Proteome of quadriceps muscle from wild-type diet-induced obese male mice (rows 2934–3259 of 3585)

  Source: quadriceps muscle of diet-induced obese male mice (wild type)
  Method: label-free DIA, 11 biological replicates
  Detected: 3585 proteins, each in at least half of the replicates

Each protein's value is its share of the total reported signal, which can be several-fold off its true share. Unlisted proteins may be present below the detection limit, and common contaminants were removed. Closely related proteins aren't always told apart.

rank,gene,protein,abundance (ppm),detected in
2934,Nucb1,Nucleobindin-1,4.7,11/11
2935,Aaas,Aladin,4.7,6/11
2936,Arhgef1,"Isoform of Q61210, Rho guanine nucleotide exchange factor 1",4.7,8/11
2937,Pi4kb,Phosphatidylinositol 4-kinase beta,4.7,9/11
2938,Sos2,Son of sevenless homolog 2,4.7,9/11
2939,Abracl,Costars family protein ABRACL,4.7,8/11
2940,Lrrfip1,Leucine-rich repeat flightless-interacting protein 1,4.7,7/11
2941,Mrps31,Small ribosomal subunit protein mS31,4.7,10/11
2942,Rhog,Rho-related GTP-binding protein RhoG,4.7,7/11
2943,Gpat3,Glycerol-3-phosphate acyltransferase 3,4.7,7/11
2944,Rftn1,Raftlin,4.7,8/11
2945,Parl,"Presenilin-associated rhomboid-like protein, mitochondrial",4.7,8/11
2946,Nek3,Serine/threonine-protein kinase Nek3,4.7,6/11
2947,Ppp2r5b,Serine/threonine-protein phosphatase 2A 56 kDa regulatory subunit beta isoform,4.6,8/11
2948,Kif1c,Kinesin-like protein KIF1C,4.6,9/11
2949,Ilf2,Interleukin enhancer-binding factor 2,4.6,6/11
2950,Aftph,Aftiphilin,4.6,9/11
2951,Cds2,Phosphatidate cytidylyltransferase 2,4.6,9/11
2952,Pnkp,Bifunctional polynucleotide phosphatase/kinase,4.6,6/11
2953,Lsm4,U6 snRNA-associated Sm-like protein LSm4,4.6,11/11
2954,Tbcd,Tubulin-specific chaperone D,4.6,6/11
2955,Sparc,SPARC,4.6,9/11
2956,Tra2b,Transformer-2 protein homolog beta,4.6,9/11
2957,Dhodh,"Dihydroorotate dehydrogenase (quinone), mitochondrial",4.6,6/11
2958,Ppp2r3a,"Isoform of B2RXC8, Protein phosphatase 2, regulatory subunit B'', alpha",4.6,6/11
2959,Commd9,COMM domain-containing protein 9,4.5,6/11
2960,Cd5l,CD5 antigen-like,4.5,11/11
2961,Gtf2i,General transcription factor II-I,4.5,9/11
2962,Mprip,"Isoform of P97434, Myosin phosphatase Rho-interacting protein",4.5,9/11
2963,Sec31b,Protein transport protein Sec31B,4.5,6/11
2964,Tnpo3,Transportin-3,4.5,9/11
2965,Iglc1,Ig lambda-1 chain C region,4.5,9/11
2966,Mrpl17,Large ribosomal subunit protein bL17m,4.5,6/11
2967,Xrcc5,X-ray repair cross-complementing protein 5,4.5,6/11
2968,Urod,Uroporphyrinogen decarboxylase,4.5,7/11
2969,Rabepk,Rab9 effector protein with kelch motifs,4.5,8/11
2970,Narf,Nuclear prelamin A recognition factor,4.5,8/11
2971,Akap1,"A-kinase anchor protein 1, mitochondrial",4.5,9/11
2972,Nup155,Nuclear pore complex protein Nup155,4.5,8/11
2973,Rabgap1,Rab GTPase-activating protein 1,4.5,11/11
2974,Cul4b,Cullin-4B,4.5,8/11
2975,Chac2,Putative glutathione-specific gamma-glutamylcyclotransferase 2,4.4,6/11
2976,Trim25,E3 ubiquitin/ISG15 ligase TRIM25,4.4,9/11
2977,Pithd1,PITH domain-containing protein 1,4.4,6/11
2978,Eif2b3,NTP_transferase domain-containing protein,4.4,7/11
2979,Jak1,Tyrosine-protein kinase JAK1,4.4,6/11
2980,Slc30a9,"Proton-coupled zinc antiporter SLC30A9, mitochondrial",4.4,6/11
2981,Sf1,Splicing factor 1,4.4,9/11
2982,Prrc2a,Protein PRRC2A,4.4,8/11
2983,Cfb,Complement factor B,4.4,7/11
2984,Tmed2,"Isoform of Q9R0Q3, GOLD domain-containing protein",4.4,9/11
2985,Tnpo2,Transportin-2,4.4,7/11
2986,Tmub1,Transmembrane and ubiquitin-like domain-containing protein 1,4.4,6/11
2987,Carm1,Histone-arginine methyltransferase CARM1,4.4,6/11
2988,Cops6,COP9 signalosome complex subunit 6,4.4,8/11
2989,Adcy9,Adenylate cyclase type 9,4.4,8/11
2990,Scarb2,Lysosome membrane protein 2,4.4,8/11
2991,Dynlrb1,Dynein light chain roadblock-type 1,4.4,7/11
2992,Cntnap1,Contactin-associated protein 1,4.4,6/11
2993,Slc27a2,Long-chain fatty acid transport protein 2,4.4,6/11
2994,Ncam1,Neural cell adhesion molecule 1,4.4,9/11
2995,Chid1,Chitinase domain-containing protein 1,4.3,6/11
2996,Postn,Periostin,4.3,9/11
2997,Smad4,Mothers against decapentaplegic homolog 4,4.3,6/11
2998,Rmc1,Regulator of MON1-CCZ1 complex,4.3,6/11
2999,Tsc1,Hamartin,4.3,8/11
3000,Tns2,Tensin-2,4.3,8/11
3001,Nkiras2,NF-kappa-B inhibitor-interacting Ras-like protein 2,4.3,8/11
3002,Marcks,Myristoylated alanine-rich C-kinase substrate,4.3,8/11
3003,Hspa4l,Heat shock 70 kDa protein 4L,4.2,10/11
3004,Prmt1,Protein arginine N-methyltransferase 1,4.2,7/11
3005,Glyat,Glycine N-acyltransferase,4.2,9/11
3006,Papss2,Bifunctional 3'-phosphoadenosine 5'-phosphosulfate synthase 2,4.2,9/11
3007,Wsb2,WD repeat and SOCS box-containing protein 2,4.2,6/11
3008,Timm50,Mitochondrial import inner membrane translocase subunit TIM50,4.2,6/11
3009,Xpo5,Exportin-5,4.2,7/11
3010,Dennd4b,DENN domain-containing protein 4B,4.2,6/11
3011,Pgm2,Phosphopentomutase,4.2,8/11
3012,Tex2,Testis-expressed protein 2,4.2,9/11
3013,Atp6v1g1,V-type proton ATPase subunit G 1,4.2,8/11
3014,Chchd5,Coiled-coil-helix-coiled-coil-helix domain-containing protein 5,4.2,7/11
3015,Cops7a,COP9 signalosome complex subunit 7a,4.2,8/11
3016,Col14a1,Collagen alpha-1(XIV) chain,4.1,10/11
3017,Pcmtd1,Protein-L-isoaspartate O-methyltransferase domain-containing protein 1,4.1,8/11
3018,Gclm,Glutamate--cysteine ligase regulatory subunit,4.1,8/11
3019,Arid1b,AT-rich interactive domain-containing protein 1B,4.1,8/11
3020,Ptma,Prothymosin alpha,4.1,10/11
3021,Hexa,Beta-hexosaminidase subunit alpha,4.1,7/11
3022,Pm20d1,N-fatty-acyl-amino acid synthase/hydrolase PM20D1,4.1,8/11
3023,Alg13,UDP-N-acetylglucosamine transferase subunit ALG13,4.1,8/11
3024,Nudt19,Acyl-coenzyme A diphosphatase NUDT19,4.1,6/11
3025,Svs5,Seminal vesicle secretory protein 5,4.1,8/11
3026,Vamp7,Vesicle-associated membrane protein 7,4.1,6/11
3027,Arfgef1,Brefeldin A-inhibited guanine nucleotide-exchange protein 1,4.1,6/11
3028,Stoml2,"Stomatin-like protein 2, mitochondrial",4.1,9/11
3029,Rbm3,RNA-binding protein 3,4.1,8/11
3030,Nudt15,Nucleotide triphosphate diphosphatase NUDT15,4.1,9/11
3031,Ubr2,E3 ubiquitin-protein ligase UBR2,4,8/11
3032,Rrp12,RRP12-like protein,4,8/11
3033,Pomgnt2,"Protein O-linked-mannose beta-1,4-N-acetylglucosaminyltransferase 2",4,7/11
3034,Cdk14,Cyclin-dependent kinase 14,4,6/11
3035,Uevld,Ubiquitin-conjugating enzyme E2 variant 3,4,6/11
3036,Erlec1,Endoplasmic reticulum lectin 1,4,7/11
3037,Susd2,Sushi domain-containing protein 2,4,6/11
3038,Cpb2,Carboxypeptidase B2,4,6/11
3039,Ppfibp1,Liprin-beta-1,4,8/11
3040,Gaa,Lysosomal alpha-glucosidase,3.9,7/11
3041,Ntan1,Protein N-terminal asparagine amidohydrolase,3.9,7/11
3042,Nrbp1,Nuclear receptor-binding protein,3.9,7/11
3043,Rac3,Ras-related C3 botulinum toxin substrate 3,3.9,8/11
3044,Ifi204,Interferon-activable protein 204,3.9,8/11
3045,Nup62,Nuclear pore glycoprotein p62,3.9,6/11
3046,Uba3,NEDD8-activating enzyme E1 catalytic subunit,3.9,6/11
3047,Ciapin1,Anamorsin,3.9,9/11
3048,Cmtr1,Cap-specific mRNA (nucleoside-2'-O-)-methyltransferase 1,3.9,8/11
3049,Rnf14,E3 ubiquitin-protein ligase RNF14,3.9,6/11
3050,Prrc2c,Protein PRRC2C,3.9,10/11
3051,Mpp3,"Isoform of O88910, MAGUK p55 subfamily member 3",3.9,9/11
3052,Srp72,Signal recognition particle subunit SRP72,3.8,9/11
3053,Rps6ka1,Ribosomal protein S6 kinase alpha-1,3.8,10/11
3054,Ttc1,Tetratricopeptide repeat protein 1,3.8,6/11
3055,Dhx36,ATP-dependent DNA/RNA helicase DHX36,3.8,8/11
3056,Nup98,Nuclear pore complex protein Nup98-Nup96,3.8,10/11
3057,Hbb-y,Hemoglobin subunit epsilon-Y2,3.8,7/11
3058,Tnik,"Isoform of P83510, Tnik protein",3.8,9/11
3059,Plod3,Multifunctional procollagen lysine hydroxylase and glycosyltransferase LH3,3.8,6/11
3060,Impact,Protein IMPACT,3.8,6/11
3061,Ccdc93,Coiled-coil domain-containing protein 93,3.8,7/11
3062,Srm,Spermidine synthase,3.8,7/11
3063,Snap23,Synaptosomal-associated protein 23,3.8,7/11
3064,Rprd1b,Regulation of nuclear pre-mRNA domain-containing protein 1B,3.8,8/11
3065,Ilkap,Integrin-linked kinase-associated serine/threonine phosphatase 2C,3.8,6/11
3066,Colgalt1,Procollagen galactosyltransferase 1,3.7,8/11
3067,Sik3,Serine/threonine-protein kinase SIK3,3.7,8/11
3068,Coro1c,Coronin-1C,3.7,11/11
3069,Tbc1d22a,TBC1 domain family member 22A,3.7,9/11
3070,Ormdl3,ORM1-like protein 3,3.7,6/11
3071,Slc2a1,"Solute carrier family 2, facilitated glucose transporter member 1",3.7,8/11
3072,Fam120b,Constitutive coactivator of peroxisome proliferator-activated receptor gamma,3.7,8/11
3073,Commd5,"Isoform of Q8R395, COMM domain-containing protein 5",3.7,8/11
3074,Rnf181,E3 ubiquitin-protein ligase RNF181,3.7,8/11
3075,Dcps,m7GpppX diphosphatase,3.7,6/11
3076,B3glct,"Beta-1,3-glucosyltransferase",3.7,9/11
3077,Gtpbp1,GTP-binding protein 1,3.7,7/11
3078,Tbc1d15,TBC1 domain family member 15,3.7,8/11
3079,Dctn3,Dynactin subunit 3,3.7,6/11
3080,Lrba,Lipopolysaccharide-responsive and beige-like anchor protein,3.7,8/11
3081,Spta1,"Spectrin alpha chain, erythrocytic 1",3.7,11/11
3082,Arl6ip1,ADP-ribosylation factor-like protein 6-interacting protein 1,3.7,7/11
3083,Zfand1,AN1-type zinc finger protein 1,3.7,6/11
3084,MGI:2138299,Ashwin,3.7,6/11
3085,Ccdc6,Coiled-coil domain-containing protein 6,3.7,8/11
3086,Dkc1,H/ACA ribonucleoprotein complex subunit DKC1,3.6,6/11
3087,Syvn1,E3 ubiquitin-protein ligase synoviolin,3.6,6/11
3088,Ccdc43,Coiled-coil domain-containing protein 43,3.6,7/11
3089,Plcd1,"1-phosphatidylinositol 4,5-bisphosphate phosphodiesterase delta-1",3.6,6/11
3090,Pde4d,"Isoform of Q01063, Phosphodiesterase",3.6,7/11
3091,F13a1,Coagulation factor XIII A chain,3.6,7/11
3092,Map2k7,Dual specificity mitogen-activated protein kinase kinase 7,3.6,6/11
3093,Septin8,"Isoform of Q8CHH9, Septin-type G domain-containing protein",3.6,8/11
3094,Pex14,Peroxisomal membrane protein PEX14,3.6,8/11
3095,Kifbp,KIF-binding protein,3.6,9/11
3096,Lamtor3,Ragulator complex protein LAMTOR3,3.6,7/11
3097,Sparcl1,SPARC-like protein 1,3.6,6/11
3098,Gnaq,Guanine nucleotide-binding protein G(q) subunit alpha,3.6,7/11
3099,Trip10,Cdc42-interacting protein 4,3.6,7/11
3100,Dnaaf5,Dynein axonemal assembly factor 5,3.5,6/11
3101,Hsd11b1,11-beta-hydroxysteroid dehydrogenase 1,3.5,8/11
3102,Pclo,Protein piccolo,3.5,7/11
3103,Cc2d1b,Coiled-coil and C2 domain-containing protein 1B,3.5,9/11
3104,Txnrd3,Thioredoxin reductase 3,3.5,8/11
3105,Nfic,Nuclear factor 1 C-type,3.5,10/11
3106,Wdr82,WD repeat-containing protein 82,3.5,10/11
3107,Ggct,Gamma-glutamylcyclotransferase,3.5,9/11
3108,Sgpl1,Sphingosine-1-phosphate lyase 1,3.5,6/11
3109,Sec16a,Protein transport protein Sec16A,3.5,9/11
3110,Scly,Selenocysteine lyase,3.5,10/11
3111,Nme3,Nucleoside diphosphate kinase 3,3.5,6/11
3112,Crbn,Protein cereblon,3.5,6/11
3113,Aasdhppt,L-aminoadipate-semialdehyde dehydrogenase-phosphopantetheinyl transferase,3.5,7/11
3114,Asb13,Ankyrin repeat and SOCS box protein 13,3.5,6/11
3115,Spg21,Maspardin,3.5,7/11
3116,Mapk3,Mitogen-activated protein kinase 3,3.5,9/11
3117,Nipsnap3b,Protein NipSnap homolog 3B,3.5,6/11
3118,Gid8,Glucose-induced degradation protein 8 homolog,3.4,7/11
3119,Trappc1,Trafficking protein particle complex subunit 1,3.4,6/11
3120,Hp1bp3,Heterochromatin protein 1-binding protein 3,3.4,10/11
3121,Dnajc10,DnaJ homolog subfamily C member 10,3.4,7/11
3122,Ogfr,Opioid growth factor receptor,3.4,8/11
3123,Eif4a3,Eukaryotic initiation factor 4A-III,3.4,10/11
3124,Gatb,"Glutamyl-tRNA(Gln) amidotransferase subunit B, mitochondrial",3.4,6/11
3125,Cntfr,Ciliary neurotrophic factor receptor subunit alpha,3.4,6/11
3126,Api5,Apoptosis inhibitor 5,3.4,8/11
3127,Pcm1,Pericentriolar material 1 protein,3.4,6/11
3128,Vcpip1,Deubiquitinating protein VCPIP1,3.4,7/11
3129,Mtfr1l,Mitochondrial fission regulator 1-like,3.4,6/11
3130,Serhl,Serine hydrolase-like protein,3.4,7/11
3131,Rimoc1,RAB7A-interacting MON1-CCZ1 complex subunit 1,3.4,7/11
3132,Pgap1,GPI inositol-deacylase,3.4,6/11
3133,Bzw1,eIF5-mimic protein 2,3.4,6/11
3134,Ubl5,Ubiquitin-like protein 5,3.4,6/11
3135,Cdkn1b,Cyclin-dependent kinase inhibitor 1B,3.4,8/11
3136,Gne,Bifunctional UDP-N-acetylglucosamine 2-epimerase/N-acetylmannosamine kinase,3.4,7/11
3137,Trim28,Transcription intermediary factor 1-beta,3.4,8/11
3138,Nelfb,Negative elongation factor B,3.3,6/11
3139,Dap,Death-associated protein 1,3.3,6/11
3140,Cd209d,CD209 antigen-like protein D,3.3,8/11
3141,Sec24a,"Isoform of Q3U2P1, Protein transport protein Sec24A",3.3,7/11
3142,Renbp,N-acylglucosamine 2-epimerase,3.3,6/11
3143,Xrn1,"Isoform of P97789, 5'-3' exoribonuclease 1",3.3,6/11
3144,Rmdn1,Regulator of microtubule dynamics protein 1,3.3,8/11
3145,Pnck,Calcium/calmodulin-dependent protein kinase type 1B,3.3,6/11
3146,Plxnd1,Plexin-D1,3.3,8/11
3147,Rnmt,mRNA cap guanine-N(7) methyltransferase,3.3,7/11
3148,Tbca,Tubulin-specific chaperone A,3.3,7/11
3149,Lamp2,Lysosome-associated membrane glycoprotein 2,3.3,7/11
3150,Tbc1d9b,TBC1 domain family member 9B,3.3,9/11
3151,App,Amyloid-beta precursor protein,3.3,9/11
3152,Uqcc4,Ubiquinol-cytochrome c reductase complex assembly factor 4,3.3,6/11
3153,Trim32,E3 ubiquitin-protein ligase TRIM32,3.3,6/11
3154,Sncg,Gamma-synuclein,3.3,6/11
3155,Atp6v1h,V-type proton ATPase subunit H,3.3,10/11
3156,Dhx30,ATP-dependent RNA helicase DHX30,3.3,6/11
3157,Tprg1l,Tumor protein p63-regulated gene 1-like protein,3.3,9/11
3158,Srrt,Serrate RNA effector molecule homolog,3.3,9/11
3159,Ppie,Peptidyl-prolyl cis-trans isomerase E,3.3,7/11
3160,Zbtb20,Zinc finger and BTB domain-containing protein 20,3.3,7/11
3161,Afg2a,ATPase family gene 2 protein homolog A,3.2,8/11
3162,Qrsl1,"Glutamyl-tRNA(Gln) amidotransferase subunit A, mitochondrial",3.2,7/11
3163,Cyp20a1,Cytochrome P450 20A1,3.2,8/11
3164,Plcb3,"1-phosphatidylinositol 4,5-bisphosphate phosphodiesterase beta-3",3.2,6/11
3165,Lpgat1,Acyl-CoA:lysophosphatidylglycerol acyltransferase 1,3.2,6/11
3166,Tmlhe,"Trimethyllysine dioxygenase, mitochondrial",3.2,6/11
3167,Tpd52,"Isoform of Q62393, Tumor protein D52",3.2,6/11
3168,Dpysl5,Dihydropyrimidinase-related protein 5,3.2,6/11
3169,Smarcc2,SWI/SNF complex subunit SMARCC2,3.2,7/11
3170,Tbc1d8b,TBC1 domain family member 8B,3.2,7/11
3171,Ogfod1,Prolyl 3-hydroxylase OGFOD1,3.2,9/11
3172,Dcaf1,DDB1- and CUL4-associated factor 1,3.2,7/11
3173,Plbd2,Putative phospholipase B-like 2,3.2,6/11
3174,Hmgcs1,"Hydroxymethylglutaryl-CoA synthase, cytoplasmic",3.2,6/11
3175,Tatdn1,Deoxyribonuclease TATDN1,3.2,6/11
3176,Ppip5k1,Inositol hexakisphosphate and diphosphoinositol-pentakisphosphate kinase 1,3.2,6/11
3177,Myoc,Myocilin,3.1,7/11
3178,Galm,Galactose mutarotase,3.1,6/11
3179,Amdhd2,N-acetylglucosamine-6-phosphate deacetylase,3.1,6/11
3180,Lrrc57,"Isoform of Q9D1G5, Leucine rich repeat containing 57",3.1,6/11
3181,Elac2,Zinc phosphodiesterase ELAC protein 2,3.1,7/11
3182,Dnajb9,DnaJ homolog subfamily B member 9,3.1,6/11
3183,Acap2,"Arf-GAP with coiled-coil, ANK repeat and PH domain-containing protein 2",3.1,8/11
3184,Lrig1,Leucine-rich repeats and immunoglobulin-like domains protein 1,3.1,6/11
3185,Prrc1,Protein PRRC1,3.1,6/11
3186,Fdps,Farnesyl pyrophosphate synthase,3.1,8/11
3187,Farp1,"FERM, ARHGEF and pleckstrin domain-containing protein 1",3.1,9/11
3188,Bicd2,Protein bicaudal D homolog 2,3.1,6/11
3189,Nckap1,Nck-associated protein 1,3.1,8/11
3190,Vezt,"Isoform of Q3ZK22, Vezatin",3.1,6/11
3191,Acp2,Lysosomal acid phosphatase,3.1,6/11
3192,Erbin,Erbin,3,6/11
3193,Tsg101,Tumor susceptibility gene 101 protein,3,8/11
3194,Gga3,ADP-ribosylation factor-binding protein GGA3,3,7/11
3195,Dis3,Exosome complex exonuclease RRP44,3,7/11
3196,Ttc39c,Tetratricopeptide repeat protein 39C,3,10/11
3197,Ibtk,Inhibitor of Bruton tyrosine kinase,3,9/11
3198,B4gat1,"Beta-1,4-glucuronyltransferase 1",3,6/11
3199,Tpmt,Thiopurine S-methyltransferase,3,7/11
3200,Iap,IgE-binding protein,3,7/11
3201,Enah,Protein enabled homolog,3,6/11
3202,Hnrnpul1,Heterogeneous nuclear ribonucleoprotein U-like protein 1,3,6/11
3203,Lipt2,"Octanoyl-[acyl-carrier-protein]:protein N-octanoyltransferase LIPT2, mitochondrial",3,6/11
3204,Ube2h,Ubiquitin-conjugating enzyme E2 H,3,6/11
3205,Nup133,Nuclear pore complex protein Nup133,3,7/11
3206,Igkv5-39,Ig-like domain-containing protein,3,6/11
3207,Mfsd10,Major facilitator superfamily domain-containing protein 10,3,6/11
3208,Rigi,Antiviral innate immune response receptor RIG-I,3,8/11
3209,Faf2,FAS-associated factor 2,3,8/11
3210,C4b,Complement C4-B,3,8/11
3211,Sumf1,Formylglycine-generating enzyme,3,7/11
3212,Lmf1,Lipase maturation factor 1,3,6/11
3213,Qrich1,Transcriptional regulator QRICH1,3,7/11
3214,Spart,Spartin,3,7/11
3215,Fcho2,F-BAR domain only protein 2,3,9/11
3216,Dcaf11,DDB1- and CUL4-associated factor 11,3,6/11
3217,Psat1,Phosphoserine aminotransferase,3,6/11
3218,Exosc7,Exosome complex exonuclease RRP42,3,8/11
3219,Ttc38,Tetratricopeptide repeat protein 38,3,7/11
3220,Gusb,Beta-glucuronidase,3,8/11
3221,Nup54,Nuclear pore complex protein Nup54,3,8/11
3222,Gmpr2,GMP reductase 2,3,8/11
3223,Nufip2,FMR1-interacting protein NUFIP2,2.9,6/11
3224,Palmd,"Isoform of Q9JHU2, Palmdelphin",2.9,8/11
3225,Usp25,Ubiquitin carboxyl-terminal hydrolase 25,2.9,9/11
3226,Atxn2,Ataxin-2,2.9,7/11
3227,C1s1,Complement C1s-1 subcomponent,2.9,7/11
3228,Yif1b,Protein YIF1B,2.9,6/11
3229,Armh3,Armadillo-like helical domain-containing protein 3,2.9,6/11
3230,Tmem38b,Trimeric intracellular cation channel type B,2.9,6/11
3231,Ppt1,Palmitoyl-protein thioesterase 1,2.9,7/11
3232,Coa7,Cytochrome c oxidase assembly factor 7,2.9,11/11
3233,Cherp,Calcium homeostasis endoplasmic reticulum protein,2.9,7/11
3234,MGI:1916405,Uncharacterized protein CXorf38 homolog,2.9,6/11
3235,Exosc10,Exosome complex component 10,2.9,6/11
3236,Gnpnat1,Glucosamine 6-phosphate N-acetyltransferase,2.9,7/11
3237,Ppp1r1a,Protein phosphatase 1 regulatory subunit 1A,2.9,8/11
3238,Sphk2,Sphingosine kinase 2,2.9,6/11
3239,Phlda3,Pleckstrin homology-like domain family A member 3,2.9,6/11
3240,Ptbp3,Polypyrimidine tract-binding protein 3,2.8,8/11
3241,Golga2,"Isoform of Q921M4, Golgin subfamily A member 2",2.8,9/11
3242,Arhgap1,Rho GTPase-activating protein 1,2.8,7/11
3243,Itch,E3 ubiquitin-protein ligase Itchy,2.8,6/11
3244,Caprin1,Caprin-1,2.8,8/11
3245,Atg9a,Autophagy-related protein 9A,2.8,6/11
3246,Prkra,Interferon-inducible double-stranded RNA-dependent protein kinase activator A,2.8,8/11
3247,Rpap3,RNA polymerase II-associated protein 3,2.8,9/11
3248,Ssb,Lupus La protein homolog,2.8,7/11
3249,Scamp1,Secretory carrier-associated membrane protein 1,2.7,6/11
3250,Zw10,Centromere/kinetochore protein zw10 homolog,2.7,6/11
3251,Pbdc1,Protein PBDC1,2.7,7/11
3252,Hcfc1,Host cell factor 1,2.7,6/11
3253,Emc8,ER membrane protein complex subunit 8,2.7,6/11
3254,Fbxo22,F-box only protein 22,2.7,7/11
3255,Pea15,Astrocytic phosphoprotein PEA-15,2.7,6/11
3256,Mrps12,Small ribosomal subunit protein uS12m,2.7,9/11
3257,Tubgcp3,Gamma-tubulin complex component 3,2.7,8/11
3258,Armc8,Armadillo repeat-containing protein 8,2.7,8/11
3259,Usp39,Ubiquitin carboxyl-terminal hydrolase 39,2.7,8/11